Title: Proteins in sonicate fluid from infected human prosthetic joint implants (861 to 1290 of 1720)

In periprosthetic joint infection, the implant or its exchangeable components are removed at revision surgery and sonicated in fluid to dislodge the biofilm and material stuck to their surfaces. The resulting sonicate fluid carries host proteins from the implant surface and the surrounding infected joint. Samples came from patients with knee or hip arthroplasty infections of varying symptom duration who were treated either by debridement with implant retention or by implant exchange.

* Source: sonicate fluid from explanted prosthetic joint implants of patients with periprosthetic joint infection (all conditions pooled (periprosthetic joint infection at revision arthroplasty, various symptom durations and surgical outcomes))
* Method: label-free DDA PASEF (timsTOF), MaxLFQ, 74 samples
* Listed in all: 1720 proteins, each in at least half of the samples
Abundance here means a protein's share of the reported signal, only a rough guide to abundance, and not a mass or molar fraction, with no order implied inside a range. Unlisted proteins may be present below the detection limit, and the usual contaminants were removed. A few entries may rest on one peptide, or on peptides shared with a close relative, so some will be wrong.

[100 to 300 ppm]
Gene name	Accession
AARS1	P49588
ACAA2	P42765
ADSL	P30566
AEBP1	Q8IUX7
ALDH16A1	Q8IZ83
ALDH9A1	P49189
APBB1IP	Q7Z5R6
APEH	P13798
APOM	O95445
ARCN1	P48444
ARHGAP1	Q07960
ASAH1	Q13510
ATP5F1C	P36542
ATP5MG	O75964
ATP6V1H	Q9UI12
BZW1	Q7L1Q6
C1RL	Q9NZP8
CASP1	P29466
CD163	Q86VB7
CD177	Q8N6Q3
CFP	P27918
CHIT1	Q13231
CLIC4	Q9Y696
COL15A1	P39059
COMT	P21964
COPB2	P35606
CORO1B	Q9BR76
CPPED1	Q9BRF8
DDI2	Q5TDH0
DDX3X	O00571
DNAJB11	Q9UBS4
DNAJC13	O75165
DPYSL3	Q14195
DSTN	P60981
DYNLL1	P63167
EHD4	Q9H223
EIF2S1	P05198
EIF3L	Q9Y262
EPRS1	P07814
ERLIN1	O75477
ERP44	Q9BS26
ETFA	P13804
F5	P12259
FABP5	Q01469
FBL	P22087
FLNB	O75369
GBE1	Q04446
GCLC	P48506
GMFB	P60983
GRB2	P62993
HM13	Q8TCT9
HNRNPUL2	Q1KMD3
HYOU1	Q9Y4L1
ICAM3	P32942
IGHV1-24	A0A0C4DH33
IGKV2-30	P06310
IGLV8-61	A0A075B6I0
ILK	Q13418
IMMT	Q16891
KCTD12	Q96CX2
LPA	P08519
LXN	Q9BS40
MAP2K3	P46734
MAPRE1	Q15691
MBOAT7	Q96N66
MGAM	O43451
MGST3	O14880
MIF	P14174
NAP1L1	P55209
NARS1	O43776
NCKAP1L	P55160
NDRG1	Q92597
NDUFA13	Q9P0J0
OTUB1	Q96FW1
PAFAH1B3	Q15102
PAICS	P22234
PDCD6	O75340
PLCG2	P16885
PLIN4	Q96Q06
PLSCR1	O15162
PPP1CB	P62140
PPP2CA	P67775
PPP6C	O00743
PRDX4	Q13162
PRPSAP1	Q14558
PRSS57	Q6UWY2
PSMA4	P25789
PSMB5	P28074
PSMD11	O00231
RAB1A	P62820
RAB5B	P61020
RAB6A	P20340
RALY	Q9UKM9
RASSF2	P50749
RPL17	P18621
RPL23A	P62750
RPL32	P62910
RPL35A	P18077
RPL38	P63173
RPL4	P36578
RPS24	P62847
RPS6	P62753
RPS6KA3	P51812
RRBP1	Q9P2E9
RUVBL2	Q9Y230
SDCBP	O00560
SEPTIN11	Q9NVA2
SEPTIN9	Q9UHD8
SERPINA10	Q9UK55
SKP1	P63208
SLC25A24	Q6NUK1
SNX27	Q96L92
SPCS2	Q15005
SPP1	P10451
SRSF2	Q01130
SRSF3	P84103
SRSF7	Q16629
SSB	P05455
SSBP1	Q04837
STAT5B	P51692
SUN2	Q9UH99
TBCA	O75347
TMED7	Q9Y3B3
TMEM43	Q9BTV4
TNFAIP8L2	Q6P589
TOR1AIP1	Q5JTV8
TRA2B	P62995
UNC13D	Q70J99
UQCR10	Q9UDW1
UQCRFS1	P47985
VAV1	P15498
VDAC3	Q9Y277

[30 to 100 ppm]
Gene	Accession
ABCF1	Q8NE71
ACSL4	O60488
ADISSP	Q9GZN8
AGL	P35573
AGO2	Q9UKV8
AGPS	O00116
AK2	P54819
AKR1B1	P15121
ANG	P03950
ANKFY1	Q9P2R3
AP1M1	Q9BXS5
AP2A2	O94973
AP3B1	O00203
APPL1	Q9UKG1
ARF6	P62330
ARHGAP25	P42331
ARHGAP4	P98171
ARHGAP45	Q92619
ARHGEF6	Q15052
ASPH	Q12797
ATG7	O95352
ATP1B3	P54709
ATP2B4	P23634
ATP5MK	Q96IX5
ATP5PB	P24539
ATP6V1D	Q9Y5K8
BIN2	Q9UBW5
BMP1	P13497
BOLA2	Q9H3K6
BROX	Q5VW32
BSG	P35613
BUB3	O43684
CA3	P07451
CACYBP	Q9HB71
CALD1	Q05682
CAPN2	P17655
CARHSP1	Q9Y2V2
CAST	P20810
CBL	P22681
CCL18	P55774
CD36	P16671
CD9	P21926
CELF2	O95319
CFHR4	Q92496
CHMP4B	Q9H444
CKB	P12277
CNP	P09543
COPS3	Q9UNS2
COPS4	Q9BT78
COX7A2	P14406
CPN2	P22792
CPNE2	Q96FN4
CRLF3	Q8IUI8
CSNK1A1	P48729
CSRP1	P21291
CST3	P01034
CTSC	P53634
CYC1	P08574
DCTN2	Q13561
DDB1	Q16531
DECR1	Q16698
DHX15	O43143
DIAPH1	O60610
DLST	P36957
DNAJB1	P25685
DOCK8	Q8NF50
DOK3	Q7L591
DPP3	Q9NY33
DPT	Q07507
DYNC1I2	Q13409
ECHS1	P30084
EFHD2	Q96C19
EFTUD2	Q15029
EHD2	Q9NZN4
EIF3A	Q14152
EIF3B	P55884
EIF3C	Q99613
EIF3D	O15371
EIF3M	Q7L2H7
EIF4A3	P38919
EIF4E	P06730
EIF4G1	Q04637
EIF5	P55010
ELAVL1	Q15717
ELMO1	Q92556
ERH	P84090
ESYT1	Q9BSJ8
ETFB	P38117
F11	P03951
FASN	P49327
FBXO7	Q9Y3I1
FEN1	P39748
FGR	P09769
GALE	Q14376
GARS1	P41250
GDI1	P31150
GET3	O43681
GLRX	P35754
GMPPB	Q9Y5P6
GOT1	P17174
GPD1	P21695
GPD2	P43304
GPLD1	P80108
GPX4	P36969
GRK2	P25098
GRN	P28799
GSPT1	P15170
GSR	P00390
H3C15	Q71DI3
HADH	Q16836
HDAC1	Q13547
HLA-C	P10321
HMBS	P08397
IARS1	P41252
IFI30	P13284
IGHD	P01880
IGHV3-23	P01764
IGHV3-64D	A0A0J9YX35
IGLC7	A0M8Q6
IGLV2-8	P01709
IL16	Q14005
ILF2	Q12905
ILF3	Q12906
IPO7	O95373
IQGAP2	Q13576
ITGAL	P20701
ITGAX	P20702
KCNAB2	Q13303
KIF5B	P33176
LACTB	P83111
LARS1	Q9P2J5
LCP2	Q13094
LGALS3BP	Q08380
LGMN	Q99538
LMAN1	P49257
LMNB2	Q03252
LPCAT2	Q7L5N7
LRP1	Q07954
LYPLA1	O75608
MAGT1	Q9H0U3
MANF	P55145
MAP4K4	O95819
MARCKS	P29966
MATR3	P43243
MFSD10	Q14728
MGP	P08493
MGST1	P10620
MICAL1	Q8TDZ2
MMP3	P08254
MOGS	Q13724
MSRA	Q9UJ68
MTAP	Q13126
MYO18A	Q92614
MYO1G	B0I1T2
MYOF	Q9NZM1
NAPRT	Q6XQN6
NFKB1	P19838
NIBAN1	Q9BZQ8
NIT2	Q9NQR4
NOP56	O00567
NPEPPS	P55786
NQO2	P16083
NSFL1C	Q9UNZ2
OGDH	Q02218
OXSR1	O95747
PAK2	Q13177
PCNA	P12004
PDHB	P11177
PDS5B	Q9NTI5
PEPD	P12955
PFKP	Q01813
PGLS	O95336
PGM2	Q96G03
PGRMC2	O15173
PITHD1	Q9GZP4
PKLR	P30613
PLOD1	Q02809
POR	P16435
PPP2R2A	P63151
PREX1	Q8TCU6
PRKAR2A	P13861
PRKCB	P05771
PROC	P04070
PRPSAP2	O60256
PSMA2	P25787
PSMB2	P49721
PSMB6	P28072
PSMC4	P43686
PSMC5	P62195
PSMD10	O75832
PSMD12	O00232
PSMD13	Q9UNM6
PSMD14	O00487
PSMD5	Q16401
PSMD7	P51665
PSMD9	O00233
PTPA	Q15257
PTPN1	P18031
PTPN12	Q05209
PTX3	P26022
PURA	Q00577
PXN	P49023
PYCARD	Q9ULZ3
QDPR	P09417
RAB18	Q9NP72
RAB32	Q13637
RAB35	Q15286
RAB5A	P20339
RANBP1	P43487
RARS1	P54136
RASGRP2	Q7LDG7
RBBP4	Q09028
RBM14	Q96PK6
RBM39	Q14498
RCC2	Q9P258
REEP5	Q00765
RER1	O15258
RHEB	Q15382
RNASE4	P34096
RP2	O75695
RPL24	P83731
RPL27A	P46776
RPL35	P42766
RPL8	P62917
RPS21	P63220
RPS29	P62273
RPS6KA1	Q15418
RRAGC	Q9HB90
RSU1	Q15404
SARS1	P49591
SDHA	P31040
SEC23A	Q15436
SEC31A	O94979
SEPTIN6	Q14141
SERPINA5	P05154
SERPINA7	P05543
SERPINE1	P05121
SF3B1	O75533
SF3B3	Q15393
SIRPA	P78324
SKAP2	O75563
SLC16A3	O15427
SLC25A6	P12236
SMC3	Q9UQE7
SMCHD1	A6NHR9
SNRPD2	P62316
SNX2	O60749
SNX6	Q9UNH7
SORD	Q00796
SPARC	P09486
SPTBN1	Q01082
SRP9	P49458
STAT1	P42224
STAT6	P42226
STK10	O94804
STT3B	Q8TCJ2
SUB1	P53999
SUCLG1	P53597
TAGLN	Q01995
TARDBP	Q13148
TARS1	P26639
TBCB	Q99426
TBXAS1	P24557
TCIRG1	Q13488
THBS2	P35442
TKFC	Q3LXA3
TMCO1	Q9UM00
TMED2	Q15363
TMOD1	P28289
TMT1A	Q9H8H3
TMX1	Q9H3N1
TMX4	Q9H1E5
TPM1	P09493
TPSAB1	Q15661
TTLL12	Q14166
TUBB1	Q9H4B7
TUBB6	Q9BUF5
TXNDC17	Q9BRA2
U2AF2	P26368
UBE2D3	P61077
UBE2M	P61081
UBE2O	Q9C0C9
UBR4	Q5T4S7
UGDH	O60701
UGGT1	Q9NYU2
UQCRB	P14927
UQCRC1	P31930
USO1	O60763
USP15	Q9Y4E8
USP7	Q93009
USP9X	Q93008
VARS1	P26640
VCAN	P13611
VNN1	O95497
VTA1	Q9NP79
XPO7	Q9UIA9
YBX1	P67809
YOD1	Q5VVQ6